**RRS1 – Regulator of ribosome biosynthesis in Saccharomyces cerevisiae [Q08746]**

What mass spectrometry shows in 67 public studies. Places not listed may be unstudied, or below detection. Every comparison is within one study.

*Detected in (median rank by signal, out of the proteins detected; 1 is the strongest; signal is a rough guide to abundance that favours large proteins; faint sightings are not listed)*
  colonies [no. 890 of 2500 (1 study)]
  cultured cells [no. 1300 of 3400 (56 studies, middle half 980 to 1600)]
  meiotic cells [no. 1300 of 2600 (1 study)]

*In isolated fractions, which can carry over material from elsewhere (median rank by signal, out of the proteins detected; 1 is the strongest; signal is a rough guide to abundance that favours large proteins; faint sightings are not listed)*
  cultured cells, 78,000 g pellet [no. 320 of 2800 (1 study)]
  cultured cells, size-exclusion fraction 5 (high molecular weight) [no. 170 of 610 (1 study)]
  cultured cells, size-exclusion fraction 6 (high molecular weight) [no. 170 of 580 (1 study)]
  cultured cells, 24,000 g pellet [no. 540 of 3400 (1 study)]
  cultured cells, nucleus [no. 580 of 3300 (1 study)]
  cultured cells, 12,000 g pellet [no. 730 of 3600 (1 study)]
  cultured cells, soluble fraction [no. 650 of 2700 (1 study)]
  cultured cells, 6,000 g pellet [no. 830 of 4000 (1 study)]
  cultured cells, insoluble fraction [no. 820 of 3300 (1 study)]
  cultured cells, 1,000 g pellet [no. 1000 of 3900 (1 study)]

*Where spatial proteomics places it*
  nucleus [yeast cells]

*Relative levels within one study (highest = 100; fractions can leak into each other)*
  fractions of cultured cells: 78,000 g pellet 100, 24,000 g pellet 63, 6,000 g pellet 54, 12,000 g pellet 51, down to cytosol 35

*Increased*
  2 h recovery vs YPE growth, wild type [Saccharomyces cerevisiae cells]: 1.6× (n=3)
  atg13 pho81 double deletion vs wild type, both under nitrogen starvation [Saccharomyces cerevisiae W303-derived yeast cells]: 1.6× (n=3)

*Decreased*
  tunicamycin (4 h) vs untreated [wild-type Saccharomyces cerevisiae cells grown in SCD medium]: 2.4× (n=4)
  tunicamycin (4 h) vs untreated, in rpn4 deletion cells [wild-type Saccharomyces cerevisiae cells grown in SCD medium]: 1.9× (n=4)
  Zeocin vs untreated, in wild-type cells [chromatin fraction of alpha-factor G1-arrested Saccharomyces cerevisiae cells]: 1.3× (n=3)
  42 °C for 60 min vs 25 °C, Hsf1-depleted Msn2/4-deleted cells [Saccharomyces cerevisiae cells]: 3.1× (n=3)
  2 ug/ml tunicamycin (3 h) vs untreated [whole-cell homogenate of Saccharomyces cerevisiae (strain SSY122) cells grown in SCD medium]: 1.9× (n=3)

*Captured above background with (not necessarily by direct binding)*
  Lsm1-TAP pull-down vs total extract [TAP-tag purifications from Saccharomyces cerevisiae cells vs total protein extract of Saccharomyces cerevisiae cells]: 390× (n=3)
  Lsm7-TAP pull-down vs total extract [TAP-tag purifications from Saccharomyces cerevisiae cells vs total protein extract of Saccharomyces cerevisiae cells]: 330× (n=3)
  Pab1-TAP pull-down vs total extract [TAP-tag purifications from Saccharomyces cerevisiae cells vs total protein extract of Saccharomyces cerevisiae cells]: 210× (n=3)
  eIF2A-TAP pull-down vs total lysate input [Saccharomyces cerevisiae eIF2A-TAP strain with catalytic-dead Xrn1 (D206A), grown in YPGlu medium]: 2.2× (n=6)
  Prp43-TAP pull-down vs untagged control pull-down [TAP pull-downs from Saccharomyces cerevisiae BY4741 cells grown in YPD]: 8× (n=4)
  GFP-Mrp17 pull-down vs GFP alone [anti-GFP pull-downs from Saccharomyces cerevisiae cells expressing GFP, induced with galactose for 5 h]: 3.8× (n=4)

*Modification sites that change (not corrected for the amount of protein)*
  S138 phosphorylation (Q08746): rapamycin for 1 h vs untreated, in npr1 deletion cells [Saccharomyces cerevisiae cells grown in synthetic dextrose complete medium]: 1.8× lower (n=3)
  S138 phosphorylation (Q08746): nitrogen starvation vs exponential growth, wild type [Saccharomyces cerevisiae wild-type cells grown in synthetic dextrose complete medium]: 2.4× lower (n=6)